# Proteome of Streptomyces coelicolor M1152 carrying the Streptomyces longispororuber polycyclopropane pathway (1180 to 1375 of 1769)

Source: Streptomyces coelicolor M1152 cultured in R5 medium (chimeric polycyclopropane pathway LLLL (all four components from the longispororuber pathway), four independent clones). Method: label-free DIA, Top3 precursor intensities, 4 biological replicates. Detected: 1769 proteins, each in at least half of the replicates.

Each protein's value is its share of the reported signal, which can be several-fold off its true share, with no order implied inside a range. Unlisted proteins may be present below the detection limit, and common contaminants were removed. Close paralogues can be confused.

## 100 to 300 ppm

| Gene name | Protein id | Protein |
| --- | --- | --- |
| apt | DVADYPEPGVVFK2 | Adenine phosphoribosyltransferase |
| atpI | VLYVEPEPTGEKPEK2 | ATP synthase protein I |
| cseB | LLLEFSSAPGTVLSR2 | Transcriptional regulatory protein CseB |
| hflX | GNDSQWDGEQFDR2 |  |
| hisC | VTAGTPEENDAFLDAVR2 | Histidinol-phosphate aminotransferase |
| nuoB1 | LGVNAEEAAR2 | NADH-quinone oxidoreductase subunit B 1 |
| SCO0247 | VEAEHEDGEDEGVVVFDR3 | Uncharacterized protein |
| SCO0386 | VPYVDVEVVK2 | Asparagine synthetase |
| SCO0763 | LTVLFDSGVR2 | Putative oxidoreductase |
| SCO0992 | LNDDLVLIR2 | Putative cysteine synthase |
| SCO1604 | GLDEAVAAWQAEVSR2 | Mini-circle uncharacterized 19.1 kDa protein |
| SCO1960 | TYSGEVTVGGPADVHELK2 | Putative hydrolase |
| SCO2014 | SVGALADLQGPK2 | Pyruvate kinase |
| SCO2026 | AGTFLQTDDGEPEQAIR2 | Putative glutamate synthase large subunit |
| SCO2534 | ELPPVEELGGDR2 | Putative membrane protein |
| SCO2825 | AVSPDGPWDEDAPSVAR2 | Putative amidase |
| SCO2831 | PAQLSGGQQQR2 | Probable amino acid ABC transporter protein, ATP-binding component |
| SCO2968 | AQFVVSEIGVGLR2 | Cell division protein FtsX |
| SCO3050 | ALLGLPDVEAR2 | Uncharacterized protein |
| SCO3369 | TVSVLADLDEAVAR2 | Putative large ATP-binding protein |
| SCO3381 | LLSVTTR2 | Nicotinate-nucleotide pyrophophorylase |
| SCO3791 | LPSQPTAPPEPAETTSAEPEPSQIPEPR3 | Uncharacterized protein |
| SCO3830 | VTDGLAAEFGEDR2 | Putative branched-chain alpha keto acid dehydrogenase E1 beta subunit |
| SCO4088 | YNSGGTDLSR2 | Uncharacterized protein |
| SCO4330 | AAAEEAAAPGVVGEHEGLVSEGDR3 | Uncharacterized protein |
| SCO4395 | WFGEDDPWVERPNPAR3 | Putative hydrolase |
| SCO4644 | LAAQYEIAR2 | Putative adenosine/adenine deaminase |
| SCO4687 | VSEVLTDSADLGDFSAVFEAPAK3 | Uncharacterized protein |
| SCO4923 | PADAEEATAR2 | Maf-like protein SCO4923 |
| SCO4975 | EVAVVAPDPADPAAR2 | Uncharacterized protein |
| SCO5032 | DLGIEGEDGFAQR2 | Alkyl hydroperoxide reductase |
| SCO5097 | LDVADTAAAGDAVR2 | Short-chain oxidoreductase |
| SCO5104 | VQGLPADSVGDWTLPR2 | Uncharacterized protein |
| SCO5140 | TPADSPEYDAGVR2 | Uncharacterized protein |
| SCO5241 | LEAVTTEYR2 | Uncharacterized protein |
| SCO5466 | FHQYTDDPVDTNVADFASK3 | Putative hydrolase |
| SCO5661 | AAGVDSITTNR2 | Uncharacterized protein |
| SCO5751 | SPEDERPIEDVSQDAPDDVSEEAR3 | Putative membrane protein |
| SCO6121 | LLPEDAAQR2 | Putative transcriptional regulator |
| SCO6292 | QPLAPETEAVVR2 | Putative dihydropicolinate synthase |
| SCO6687 | TVEPVGWAPADALR2 | Putative DNA-binding protein |
| SCO7013 | LFEQAGLDPDSPPR2 | Putative sugar-binding lipoprotein |
| SCO7102 | DTDSGSINAVR2 | Uncharacterized protein |
| SCO7366 | TGPGEFTVTDGAGDGTADATLSGPPESVLR3 | Uncharacterized protein |
| SCO7417 | FAAEDVPVGDR2 | Putative cytochrome P450-family protein |

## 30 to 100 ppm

| Gene name | Accession | Name |
| --- | --- | --- |
| ackA | VLVLNSGSSSVK2 | Acetate kinase |
| allB | ITAVLPYDAPVPAGAR2 | Allantoinase |
| argR | NTDGDLIYAVPSEGGFR2 | Arginine repressor |
| cseC | TLVEDVLEVAR2 | Sensor protein CseC |
| dapF | ALLPAGDVEVSVGER2 | Diaminopimelate epimerase |
| dnaJ1 | VPTLGGPSVTLK2 | Chaperone protein DnaJ 1 |
| dpsA | IAALGGVAQGTPGALVAER2 |  |
| hemC1 | PVELVEITTYGDTSR2 | Porphobilinogen deaminase 1 |
| leuD | AEGVTASFELDENSR2 | 3-isopropylmalate dehydratase small subunit |
| ligA2 | DQLDIEGLGTTR2 | DNA ligase 2 |
| lipB | VEYQEAWDEQR2 | Octanoyltransferase |
| lysA | FGIPLAGGQAAEAVR2 | Diaminopimelate decarboxylase |
| malR | IGLALGPK2 | HTH-type transcriptional regulator MalR |
| mutM | PELPEVEVVR2 | Formamidopyrimidine-DNA glycosylase |
| nucS | IDTLGEGYTLIR2 | Endonuclease NucS |
| nuoN | VDSFAAQAAAVPGSESEQK2 | NADH-quinone oxidoreductase subunit N |
| psd | APLAGTVTSVEHVPGGFVPAFNK3 | Phosphatidylserine decarboxylase proenzyme |
| rimO | LLESLLPNLAEVDGIER2 | Ribosomal protein S12 methylthiotransferase RimO |
| rsmI | TPELVEELAGGAR2 | Ribosomal RNA small subunit methyltransferase I |
| ruvB | SAGLLDVEIDPTGAAEIAGR2 | Holliday junction ATP-dependent DNA helicase RuvB |
| SCO0179 | IVVVDLATAR2 | Putative zinc-containing dehydrogenase |
| SCO0297 | PLSWGAPLLADDGVR2 | Putative secreted protein |
| SCO0357 | LDELAGLIDDPEAYSR2 | Probable GntR-family regulator (Putative secreted protein) |
| SCO0385 | LGVGSVAPGTAWTDLR2 | Putative membrane protein |
| SCO0388 | TPLLAALVR2 | Uncharacterized protein |
| SCO0405 | PGTTAGTYDDGGER2 | Uncharacterized protein |
| SCO0486 | EAPPFDAFR2 | Putative monooxygenase |
| SCO0513 | LATDVPVVALR2 | Integral membrane protein |
| SCO0583 | TEDGFEVVER2 | Putative cytochrome P450 |
| SCO0630 | AETGADVPVIR2 | Putative acetyltransferase |
| SCO0774 | VLSIADGLLR2 | Putative cytochrome P450 |
| SCO0906 | VSAWIEVER2 | Uncharacterized protein |
| SCO0907 | DTVAPVFDAVGSR2 | Putative dehydrogenase |
| SCO0939 | TLDDVDPDVLR2 | Putative hydrolase |
| SCO1073 | AVVGADGSASR2 | Putative hydrogenase |
| SCO1213 | SDQPIPTSGDIYLVGGGEDRPQR3 | Uncharacterized protein |
| SCO1229 | YADALPETVAFIEER2 | Putative reductase |
| SCO1262 | QESAVELGSAGAEDAK2 | Putative gntR-family transcriptional regulator |
| SCO1414 | ALLEAGADPAAGTPSAVDTAR2 | Putative ankyrin-like protein |
| SCO1544 | AIGVTGTPTYVIGGER2 | Uncharacterized protein |
| SCO1601 | EASLVPDEPGQGPGEK2 | Uncharacterized protein |
| SCO1662 | VPLGELPEDAR2 | Uncharacterized protein |
| SCO1672 | DYAVAEPQR2 | Uncharacterized protein |
| SCO1808 | ITESGSNIDR2 | Putative phosphoserine phosphatase |
| SCO1905 | NLDEAGVSDEVAAR2 | Uncharacterized protein |
| SCO1908 | NADVVALGDINDFEFSR2 | Putative large secreted protein |
| SCO2043 | ALQIIDELEPSR2 | Putative anthranilate synthase component I |
| SCO2080 | GGVPPAGIEELADLVAGSEGLR3 | Uncharacterized protein |
| SCO2125 | TEDVLLPLTPGR2 | Uncharacterized protein |
| SCO2182 | IATELEVSQTPVR2 | Putative gntR-family transcriptional regulator |
| SCO2204 | EAESAIAAEAER2 | Uncharacterized protein |
| SCO2216 | VFDAEQFVDAVR2 | Putative two-component system response regulator |
| SCO2273 | APAPADPAAPR2 | FecCD-family membrane transport protein |
| SCO2301 | VAGDPEATVR2 | Putative GTP cyclohydrolase 1 type 2 |
| SCO2440 | RAELEQLAVK2 | Putative transcriptional regulator |
| SCO2461 | SAQQVAQNPAVR2 | Putative secreted protein |
| SCO2462 | EAWAQAVGSVPQTGQPVTK2 | Putative sugar kinase |
| SCO2464 | ATDLVFAGIVGR2 | Putative ABC transporter |
| SCO2508 | TLQSLADAGEVDVLR2 | Putative metal uptake regulation protein |
| SCO2546 | DFEDLADAYLAR2 | Adenine deaminase |
| SCO2666 | QVEALDVYGLDPAR2 | Putative serine/threonine protein kinase |
| SCO2767 | TLLDTVLDGR2 | Putative ATP/GTP-binding protein |
| SCO2769 | AASAPVLAIGSQVPAAGLGGGR2 | Putative acetolactate synthase |
| SCO2824 | LLAGADWVVAAAPLTDDTR2 | Putative NAD-binding protein |
| SCO2838 | IAQQPTGEWISPENPEEQAR3 | Glucanase |
| SCO2850 | QDGTTAEQIFPVGEVVR2 | Putative 2-hydroxyhepta-2,4-diene-1,7-dioate isomerase |
| SCO2885 | AALELTEQGTR2 | Alkyl hydroperoxide reductase AhpD |
| SCO2893 | DLPVGGAGAAPR2 | Uncharacterized protein |
| SCO2923 | DIEAHEPPAFGAALR2 | Putative membrane protein |
| SCO2925 | ILEINPVDR2 | Putative oxidoreductase subunit |
| SCO3097 | GDTLSSIAEEHDVK2 | Putative secreted protein |
| SCO3111 | VVETVGLAGR2 | Putative ABC transport system ATP-binding protein |
| SCO3291 | TEQLLAGPAPETAYR2 | Putative regulatory protein |
| SCO3299 | TSLTANDLPGDLSR2 | Uncharacterized protein |
| SCO3316 | EQLEDVIVGAADR2 | Putative dehydrogenase |
| SCO3326 | GAGLLPPEALAGAVDR2 | Putative epimerase |
| SCO3351 | TLYVTGEESASQVR2 | DNA repair protein radA |
| SCO3366 | AADAPADGDPATAK2 | Putative exporter |
| SCO3398 | VLAGPDAAPPPAR2 | Dihydropteroate synthase |
| SCO3405 | DLLIVGVLK2 | Putative hypoxanthine phosphoribosyltransferase |
| SCO3574 | PQPPVTDQQTGER2 | Putative epoxide hydrolase |
| SCO3621 | VIDFGIAR2 | Putative serine-threonine protein kinase |
| SCO3677 | VLITDDVADTGK2 | Putative purine phosphoribosyltransferase |
| SCO3939 | GVVADVVER2 | Uncharacterized protein |
| SCO3977 | LTEQGVGGSDPVEK2 | Putative protease (Putative secreted protein) |
| SCO4033 | AFVDDAPQSR2 | Putative membrane protein |
| SCO4075 | DTWELVGALR2 | ABC transport protein, ATP-binding subunit |
| SCO4113 | LLPAVTEDDLVAAPAGVR2 | Uncharacterized protein |
| SCO4128 | DSEDQEALVDR2 | Putative membrane protein |
| SCO4140 | EASLALGVPK2 | Phosphate ABC transport system permease protein |
| SCO4181 | IGFVTTSVR2 | Uncharacterized protein |
| SCO4229 | SSAVVLDEADAVVK2 | Histidine kinase |
| SCO4264 | PLAGDPGFDLLPALDNR2 | Putative aminoglycoside phosphotransferase |
| SCO4284 | LVEGGSIAGSTLTLDR2 | N-acetylglucosamine-6-phosphate deacetylase |
| SCO4290 | LLPDDIAEQVLR2 | Putative possible trehalose-phosphate synthase |
| SCO4321 | TPPVTAPPTPAER2 | Uncharacterized protein |
| SCO4346 | HISGGVVER2 | Uncharacterized protein |
| SCO4397 | DAGSDLDWLGGGSR2 | Putative ABC transport system ATP-binding protein |
| SCO4402 | LATSDGEDPEAEPR2 | Uncharacterized protein |
| SCO4428 | ADDATPGYVPGPVR2 | Putative secreted protein |
| SCO4488 | LPEEATAPLLAGDR2 | Putative serine/threonine protein kinase |
| SCO4610 | TDQPFTAAAATQR2 | Putative integral membrane protein |
| SCO4631 | YGQVEDGVDGVR2 | Uncharacterized protein |
| SCO4774 | VQDVEAGGEYEVR2 | Putative glycerol phosphate dehydrogenase |
| SCO4792 | PAQPAGDGAGER2 | Putative two-component system DNA-binding response regulator |
| SCO4829 | AVELIGGDAR2 | Putative oxidoreductase |
| SCO4883 | VVTDVPPLVAR2 | Putative peptidase |
| SCO4927 | SLVGEAVAVDGDGR2 | Putative ligase |
| SCO4961 | AVVLQLSPR2 | Putative marR-family transcriptional regulator |
| SCO5009 | VNVIIPPLSLTGATLTIR2 | Putative secretory protein |
| SCO5014 | GEDGLLLTIDSAER2 | Putative secreted protein |
| SCO5176 | VFSPAGPGTPAGSPLGR2 | Putative reductase |
| SCO5226 | VVDINFYPTEQAGR2 | Ribonucleoside-diphosphate reductase |
| SCO5251 | AAVDPENER2 | Acetyltransferase |
| SCO5270 | VLLIDELDK2 | Uncharacterized protein |
| SCO5289 | LAGAADPTTEEPVAFTGR2 | Histidine kinase |
| SCO5398 | VLYDEPR2 | Uncharacterized protein |
| SCO5415 | QFAGFGNAEQTNER2 | Isobutyryl-CoA mutase A |
| SCO5450 | IVEDGAPDELIAGTGR2 | Putative ABC transporter |
| SCO5458 | VTVDLNLDGVEGR2 | Putative lipoprotein |
| SCO5546 | LLPPVLPSK2 | Uncharacterized protein |
| SCO5651 | EIESLDEFDR2 | Uncharacterized protein |
| SCO5693 | PVALHEAVGSK2 | Putative acyl CoA dehydrogenase |
| SCO5725 | VAAVAETWQGEAK2 | Uncharacterized protein |
| SCO5738 | IVTETLPSVR2 | Uncharacterized zinc protease SCO5738 |
| SCO5747 | IAPPDPVPTPGAR2 | Putative regulatory protein |
| SCO5774 | ADDAGIPGGAATGAGGGGN2 | Glutamate permease |
| SCO5802 | AAQLAAEELR2 | Putative ATP-dependent helicase |
| SCO5815 | SPGGWATGSPDAVAR2 | Putative ATP-dependent DNA helicase |
| SCO5847 | AALAQLEAR2 | Transcriptional regulator |
| SCO5995 | FAAPATDSTK2 | Putative secreted protein |
| SCO6124 | AAALVEQAAAEPDTALLAR2 | Uncharacterized protein |
| SCO6163 | LPISGGGEVPELIR2 | Putative sensor kinase |
| SCO6164 | EIDEAFAR2 | Uncharacterized protein |
| SCO6197 | NLWTAVGQTADEEGR2 | Putative secreted protein |
| SCO6222 | AVVIINPNNPTGAVYPK2 | Putative aminotransferase |
| SCO6260 | VPTVGIDIGGTK2 | Putative sugar kinase |
| SCO6340 | IAEVIEYVR2 | Uncharacterized protein |
| SCO6433 | DIVVLGESEPENVR2 | Uncharacterized protein |
| SCO6449 | TEELTLPGFR2 | Putative dehydrogenase |
| SCO6590 | VDDLASWIDEK2 | Putative secreted esterase |
| SCO6776 | DAAEEAGQPVAFPR2 | Uncharacterized protein |
| SCO6788 | IAAIAAGLPDTVAGVQENR2 | Probable acetyl coA acetyltransferase (Thiolase) |
| SCO6794 | LVPPIDGTLR2 | Putative membrane protein |
| SCO7173 | ALGGAFGASDGEPEIYR2 | Putative transcriptional regulator |
| SCO7358 | LDVTPEAVR2 | Uncharacterized protein |
| SCO7398 | TVSFVLDTR2 | Putative membrane transport protein |
| SCO7536 | VLPNVDVEGEK2 | Putative integral membrane protein |
| SCO7606 | IAVAIDPSSVYWASGAR2 | Putative amino acid binding protein |
| SCO7806 | LTPAGSVAAFGDLVER2 | Putative DNA-binding protein |
| sigH | LLFAELR2 | RNA polymerase sigma factor |